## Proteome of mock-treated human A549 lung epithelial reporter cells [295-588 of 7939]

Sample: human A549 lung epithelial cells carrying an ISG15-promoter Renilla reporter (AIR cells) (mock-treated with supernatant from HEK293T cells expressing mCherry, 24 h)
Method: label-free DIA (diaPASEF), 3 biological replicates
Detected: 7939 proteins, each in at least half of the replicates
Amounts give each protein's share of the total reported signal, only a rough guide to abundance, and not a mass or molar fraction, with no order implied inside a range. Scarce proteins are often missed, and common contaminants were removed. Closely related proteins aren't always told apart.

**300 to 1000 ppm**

| gene | protein |
| --- | --- |
| ABHD14B | Putative protein-lysine deacylase ABHD14B |
| ADISSP | Adipose-secreted signaling protein |
| AHCY | Adenosylhomocysteinase |
| AIFM1 | Apoptosis-inducing factor 1, mitochondrial |
| AKR1A1 | Aldo-keto reductase family 1 member A1 |
| AKR1C3 | Aldo-keto reductase family 1 member C3 |
| ALCAM | CD166 antigen |
| ALDH16A1 | Aldehyde dehydrogenase family 16 member A1 |
| ALDH2 | Aldehyde dehydrogenase, mitochondrial |
| ANP32A | Acidic leucine-rich nuclear phosphoprotein 32 family member A |
| ANP32E | Acidic leucine-rich nuclear phosphoprotein 32 family member E |
| ANXA3 | Annexin A3 |
| ANXA5 | Annexin A5 |
| API5 | Apoptosis inhibitor 5 |
| APOBEC3C | DNA dC->dU-editing enzyme APOBEC-3C |
| APRT | Adenine phosphoribosyltransferase |
| ARL2 | ADP-ribosylation factor-like protein 2 |
| ARPC3 | Actin-related protein 2/3 complex subunit 3 |
| ARPC5 | Actin-related protein 2/3 complex subunit 5 |
| ASPH | Aspartyl/asparaginyl beta-hydroxylase |
| ATP1B1 | Sodium/potassium-transporting ATPase subunit beta-1 |
| ATP2A2 | Sarcoplasmic/endoplasmic reticulum calcium ATPase 2 |
| ATP5F1C | ATP synthase F(1) complex subunit gamma, mitochondrial |
| ATP5F1D | ATP synthase F(1) complex subunit delta, mitochondrial |
| ATP5PB | ATP synthase peripheral stalk subunit b, mitochondrial |
| ATP5PO | ATP synthase peripheral stalk subunit OSCP, mitochondrial |
| ATP6V1B2 | V-type proton ATPase subunit B, brain isoform |
| ATP6V1G1 | V-type proton ATPase subunit G 1 |
| BCCIP | BRCA2 and CDKN1A-interacting protein |
| BHLHE40 | Class E basic helix-loop-helix protein 40 |
| BLVRA | Biliverdin reductase A |
| C11orf98 | Uncharacterized protein C11orf98 |
| CACYBP | Calcyclin-binding protein |
| CALR | Calreticulin |
| CAPRIN1 | Caprin-1 |
| CAVIN1 | Caveolae-associated protein 1 |
| CCAR2 | Cell cycle and apoptosis regulator protein 2 |
| CCT4 | T-complex protein 1 subunit delta |
| CCT5 | T-complex protein 1 subunit epsilon |
| CCT8 | T-complex protein 1 subunit theta |
| CDK1 | Cyclin-dependent kinase 1 |
| CDK5 | Cyclin-dependent kinase 5 |
| CDS2 | Phosphatidate cytidylyltransferase 2 |
| CENPV | Centromere protein V |
| CFL2 | Cofilin-2 |
| CHMP4B | Charged multivesicular body protein 4b |
| CHMP5 | Charged multivesicular body protein 5 |
| CHMP6 | Charged multivesicular body protein 6 |
| CHRAC1 | Chromatin accessibility complex protein 1 |
| CIAO2A | Cytosolic iron-sulfur assembly component 2A |
| CLTC | Clathrin heavy chain 1 |
| COA3 | Cytochrome c oxidase assembly factor 3 homolog, mitochondrial |
| CPLX2 | Complexin-2 |
| CRIP1 | Cysteine-rich protein 1 |
| CRYZ | Quinone oxidoreductase |
| CS | Citrate synthase, mitochondrial |
| CSTB | Cystatin-B |
| CTSZ | Cathepsin Z |
| DDX17 | Probable ATP-dependent RNA helicase DDX17 |
| DDX21 | Nucleolar RNA helicase 2 |
| DDX3X | ATP-dependent RNA helicase DDX3X |
| DHX15 | ATP-dependent RNA helicase DHX15 |
| DHX9 | ATP-dependent RNA helicase A |
| DIMT1 | Dimethyladenosine transferase |
| DNAJC9 | DnaJ homolog subfamily C member 9 |
| DPYSL2 | Dihydropyrimidinase-related protein 2 |
| DTD1 | D-aminoacyl-tRNA deacylase 1 |
| DUSP3 | Dual specificity protein phosphatase 3 |
| EFTUD2 | 116 kDa U5 small nuclear ribonucleoprotein component |
| EHD1 | EH domain-containing protein 1 |
| EIF1AX | Eukaryotic translation initiation factor 1A, X-chromosomal |
| EIF3C | Eukaryotic translation initiation factor 3 subunit C |
| EIF3D | Eukaryotic translation initiation factor 3 subunit D |
| EIF3L | Eukaryotic translation initiation factor 3 subunit L |
| EIF4E2 | Eukaryotic translation initiation factor 4E type 2 |
| EIF5 | Eukaryotic translation initiation factor 5 |
| EIF5A | Eukaryotic translation initiation factor 5A-1 |
| EIF6 | Eukaryotic translation initiation factor 6 |
| EMC7 | Endoplasmic reticulum membrane protein complex subunit 7 |
| EPHX1 | Epoxide hydrolase 1 |
| EXOSC6 | Exosome complex component MTR3 |
| FAHD1 | Oxaloacetate tautomerase FAHD1, mitochondrial |
| FAM107B | Protein FAM107B |
| FASN | Fatty acid synthase |
| FDPS | Farnesyl pyrophosphate synthase |
| FDXR | NADPH:adrenodoxin oxidoreductase, mitochondrial |
| FKBP1A | Peptidyl-prolyl cis-trans isomerase FKBP1A |
| FKBP2 | Peptidyl-prolyl cis-trans isomerase FKBP2 |
| FKBP3 | Peptidyl-prolyl cis-trans isomerase FKBP3 |
| FKBP8 | Peptidyl-prolyl cis-trans isomerase FKBP8 |
| FLNB | Filamin-B |
| G3BP2 | Ras GTPase-activating protein-binding protein 2 |
| GADD45GIP1 | Large ribosomal subunit protein mL64 |
| GLUD2 | Glutamate dehydrogenase 2, mitochondrial |
| GMFB | Glia maturation factor beta |
| GOLT1B | Vesicle transport protein GOT1B |
| GOT1 | Aspartate aminotransferase, cytoplasmic |
| GOT2 | Aspartate aminotransferase, mitochondrial |
| GPRC5A | Retinoic acid-induced protein 3 |
| H1-10 | Histone H1.10 |
| H1-4 | Histone H1.4 |
| HADHA | Trifunctional enzyme subunit alpha, mitochondrial |
| HADHB | Trifunctional enzyme subunit beta, mitochondrial |
| HMGB1 | High mobility group protein B1 |
| HMGB2 | High mobility group protein B2 |
| HMGB3 | High mobility group protein B3 |
| HMOX1 | Heme oxygenase 1 |
| HNRNPA0 | Heterogeneous nuclear ribonucleoprotein A0 |
| HNRNPDL | Heterogeneous nuclear ribonucleoprotein D-like |
| HNRNPH3 | Heterogeneous nuclear ribonucleoprotein H3 |
| HNRNPU | Heterogeneous nuclear ribonucleoprotein U |
| HSD17B4 | Peroxisomal multifunctional enzyme type 2 |
| HSP90B1 | Endoplasmin |
| HSPA1L | Heat shock 70 kDa protein 1-like |
| HSPA2 | Heat shock-related 70 kDa protein 2 |
| HSPA4 | Heat shock 70 kDa protein 4 |
| HSPA9 | Stress-70 protein, mitochondrial |
| HSPBP1 | Hsp70-binding protein 1 |
| IGF2BP1 | Insulin-like growth factor 2 mRNA-binding protein 1 |
| ILF2 | Interleukin enhancer-binding factor 2 |
| ILF3 | Interleukin enhancer-binding factor 3 |
| IQGAP1 | Ras GTPase-activating-like protein IQGAP1 |
| JPT2 | Jupiter microtubule associated homolog 2 |
| JUP | Junction plakoglobin |
| KARS1 | Lysine--tRNA ligase |
| KPNB1 | Importin subunit beta-1 |
| KYNU | Kynureninase |
| LAMP1 | Lysosome-associated membrane glycoprotein 1 |
| LGALS1 | Galectin-1 |
| LRPPRC | Leucine-rich PPR motif-containing protein, mitochondrial |
| LSM1 | U6 snRNA-associated Sm-like protein LSm1 |
| LSM3 | U6 snRNA-associated Sm-like protein LSm3 |
| LXN | Latexin |
| MCM6 | DNA replication licensing factor MCM6 |
| MPZL1 | Myelin protein zero-like protein 1 |
| MRPL51 | Large ribosomal subunit protein mL51 |
| MRPS17 | Small ribosomal subunit protein uS17m |
| MRPS28 | Small ribosomal subunit protein bS1m |
| MTHFD1 | C-1-tetrahydrofolate synthase, cytoplasmic |
| MYDGF | Myeloid-derived growth factor |
| MYH9 | Myosin-9 |
| MYL12B | Myosin regulatory light chain 12B |
| MZT2B | Mitotic-spindle organizing protein 2B |
| NANS | N-acetylneuraminate-9-phosphate synthase |
| NDUFA13 | NADH dehydrogenase [ubiquinone] 1 alpha subcomplex subunit 13 |
| NDUFA4 | Cytochrome c oxidase subunit NDUFA4 |
| NDUFA6 | NADH dehydrogenase [ubiquinone] 1 alpha subcomplex subunit 6 |
| NDUFA8 | NADH dehydrogenase [ubiquinone] 1 alpha subcomplex subunit 8 |
| NDUFS3 | NADH dehydrogenase [ubiquinone] iron-sulfur protein 3, mitochondrial |
| NDUFS8 | NADH dehydrogenase [ubiquinone] iron-sulfur protein 8, mitochondrial |
| NIT2 | Omega-amidase NIT2 |
| NONO | Non-POU domain-containing octamer-binding protein |
| NPM1 | Nucleophosmin |
| NPM3 | Nucleoplasmin-3 |
| PA2G4 | Proliferation-associated protein 2G4 |
| PAICS | Bifunctional phosphoribosylaminoimidazole carboxylase/phosphoribosylaminoimidazole succinocarboxamide synthetase |
| PCNP | PEST proteolytic signal-containing nuclear protein |
| PCYOX1 | Prenylcysteine oxidase 1 |
| PDIA4 | Protein disulfide-isomerase A4 |
| PDLIM1 | PDZ and LIM domain protein 1 |
| PEBP1 | Phosphatidylethanolamine-binding protein 1 |
| PGAM1 | Phosphoglycerate mutase 1 |
| PGK1 | Phosphoglycerate kinase 1 |
| PGRMC1 | Membrane-associated progesterone receptor component 1 |
| PHB1 | Prohibitin 1 |
| PLD3 | 5'-3' exonuclease PLD3 |
| PLEC | Plectin |
| PLIN3 | Perilipin-3 |
| PPA1 | Inorganic pyrophosphatase |
| PPIC | Peptidyl-prolyl cis-trans isomerase C |
| PPP1CA | Serine/threonine-protein phosphatase PP1-alpha catalytic subunit |
| PRDX6 | Peroxiredoxin-6 |
| PRKCSH | Glucosidase 2 subunit beta |
| PRMT5 | Protein arginine N-methyltransferase 5 |
| PRPF31 | U4/U6 small nuclear ribonucleoprotein Prp31 |
| PRRC1 | Protein PRRC1 |
| PSMA5 | Proteasome subunit alpha type-5 |
| PSMA6 | Proteasome subunit alpha type-6 |
| PSMB1 | Proteasome subunit beta type-1 |
| PSMB5 | Proteasome subunit beta type-5 |
| PSMC3 | 26S proteasome regulatory subunit 6A |
| PSMC6 | 26S proteasome regulatory subunit 10B |
| PSMD14 | 26S proteasome non-ATPase regulatory subunit 14 |
| PSMD8 | 26S proteasome non-ATPase regulatory subunit 8 |
| PSME1 | Proteasome activator complex subunit 1 |
| PSME2 | Proteasome activator complex subunit 2 |
| PTGR1 | Prostaglandin reductase 1 |
| RAB10 | Ras-related protein Rab-10 |
| RAB14 | Ras-related protein Rab-14 |
| RAB1A | Ras-related protein Rab-1A |
| RAB6A | Ras-related protein Rab-6A |
| RALA | Ras-related protein Ral-A |
| RAN | GTP-binding nuclear protein Ran |
| RBM39 | RNA-binding protein 39 |
| RCC1 | Regulator of chromosome condensation |
| RHEB | GTP-binding protein Rheb |
| RIDA | 2-iminobutanoate/2-iminopropanoate deaminase |
| RNH1 | Ribonuclease inhibitor |
| RPL18A | Large ribosomal subunit protein eL20 |
| RPL26 | Large ribosomal subunit protein uL24 |
| RPL29 | Large ribosomal subunit protein eL29 |
| RPL31 | Large ribosomal subunit protein eL31 |
| RPL32 | Large ribosomal subunit protein eL32 |
| RPL37A | Large ribosomal subunit protein eL43 |
| RPL8 | Large ribosomal subunit protein uL2 |
| RPS11 | Small ribosomal subunit protein uS17 |
| RPS12 | Small ribosomal subunit protein eS12 |
| RPS13 | Small ribosomal subunit protein uS15 |
| RPS26 | Small ribosomal subunit protein eS26 |
| RSL1D1 | Ribosomal L1 domain-containing protein 1 |
| RTCB | RNA-splicing ligase RtcB homolog |
| RTRAF | RNA transcription, translation and transport factor protein |
| RUVBL1 | RuvB-like 1 |
| RUVBL2 | RuvB-like 2 |
| S100A4 | Protein S100-A4 |
| SARNP | SAP domain-containing ribonucleoprotein |
| SCD | Stearoyl-CoA desaturase |
| SDHB | Succinate dehydrogenase [ubiquinone] iron-sulfur subunit, mitochondrial |
| SERPINB6 | Serpin B6 |
| SETD7 | Histone-lysine N-methyltransferase SETD7 |
| SF3B6 | Splicing factor 3B subunit 6 |
| SFPQ | Splicing factor, proline- and glutamine-rich |
| SLC25A13 | Electrogenic aspartate/glutamate antiporter SLC25A13, mitochondrial |
| SLC25A3 | Solute carrier family 25 member 3 |
| SLC7A1 | High affinity cationic amino acid transporter 1 |
| SND1 | Staphylococcal nuclease domain-containing protein 1 |
| SNRNP70 | U1 small nuclear ribonucleoprotein 70 kDa |
| SNRPB | Small nuclear ribonucleoprotein-associated proteins B and B' |
| SNRPE | Small nuclear ribonucleoprotein E |
| SRC | Proto-oncogene tyrosine-protein kinase Src |
| SRM | Spermidine synthase |
| SRP14 | Signal recognition particle 14 kDa protein |
| SRSF2 | Serine/arginine-rich splicing factor 2 |
| SSRP1 | FACT complex subunit SSRP1 |
| STIP1 | Stress-induced-phosphoprotein 1 |
| STMN1 | Stathmin |
| STOM | Stomatin |
| STX7 | Syntaxin-7 |
| SUCLG2 | Succinate--CoA ligase [GDP-forming] subunit beta, mitochondrial |
| SUMF2 | Inactive C-alpha-formylglycine-generating enzyme 2 |
| TCP1 | T-complex protein 1 subunit alpha |
| TIMM23 | Mitochondrial import inner membrane translocase subunit Tim23 |
| TKT | Transketolase |
| TMEM14C | Transmembrane protein 14C |
| TOMM40 | Mitochondrial import receptor subunit TOM40 homolog |
| TP53I3 | Quinone oxidoreductase PIG3 |
| TPD52L2 | Tumor protein D54 |
| TPM4 | Tropomyosin alpha-4 chain |
| TPT1 | Translationally-controlled tumor protein |
| TRA2A | Transformer-2 protein homolog alpha |
| TRA2B | Transformer-2 protein homolog beta |
| TRIM28 | Transcription intermediary factor 1-beta |
| TUFM | Elongation factor Tu, mitochondrial |
| UBE2L3 | Ubiquitin-conjugating enzyme E2 L3 |
| UCHL3 | Ubiquitin carboxyl-terminal hydrolase isozyme L3 |
| UFD1 | Ubiquitin recognition factor in ER-associated degradation protein 1 |
| UQCRC1 | Cytochrome b-c1 complex subunit 1, mitochondrial |
| USP5 | Ubiquitin carboxyl-terminal hydrolase 5 |
| VAT1 | Synaptic vesicle membrane protein VAT-1 homolog |
| Y-FGCZCont00427 |  |
| YBX3 | Y-box-binding protein 3 |
| YWHAB | 14-3-3 protein beta/alpha |
| YWHAG | 14-3-3 protein gamma |
| YWHAQ | 14-3-3 protein theta |
| ZC3H15 | Zinc finger CCCH domain-containing protein 15 |

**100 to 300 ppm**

| gene | name |
| --- | --- |
| AARS1 | Alanine--tRNA ligase, cytoplasmic |
| AKR1B1 | Aldo-keto reductase family 1 member B1 |
| AKR7A2 | Aflatoxin B1 aldehyde reductase member 2 |
| APOO | MICOS complex subunit MIC26 |
| BUD23 | 18S rRNA (guanine-N(7))-methyltransferase |
| CAND1 | Cullin-associated NEDD8-dissociated protein 1 |
| CELF1 | CUGBP Elav-like family member 1 |
| CPNE3 | Copine-3 |
| EIF2S3 | Eukaryotic translation initiation factor 2 subunit 3 |
| EMC10 | ER membrane protein complex subunit 10 |
| G3BP1 | Ras GTPase-activating protein-binding protein 1 |
| MCM4 | DNA replication licensing factor MCM4 |
| MRTO4 | mRNA turnover protein 4 homolog |
| NPEPPS | Puromycin-sensitive aminopeptidase |
| NUDT5 | ADP-sugar pyrophosphatase |
| NUP43 | Nucleoporin Nup43 |
| OVCA2 | Esterase OVCA2 |
| PFAS | Phosphoribosylformylglycinamidine synthase |
| PPP2R2A | Serine/threonine-protein phosphatase 2A 55 kDa regulatory subunit B alpha isoform |
| PSMD7 | 26S proteasome non-ATPase regulatory subunit 7 |
| SCAMP3 | Secretory carrier-associated membrane protein 3 |
| SCARB1 | Scavenger receptor class B member 1 |
| SEPTIN2 | Septin-2 |
| SF3A2 | Splicing factor 3A subunit 2 |
| STT3B | Dolichyl-diphosphooligosaccharide--protein glycosyltransferase subunit STT3B |
| TARDBP | TAR DNA-binding protein 43 |
| TBCA | Tubulin-specific chaperone A |
| XRCC5 | X-ray repair cross-complementing protein 5 |
| Y-FGCZCont00347 |  |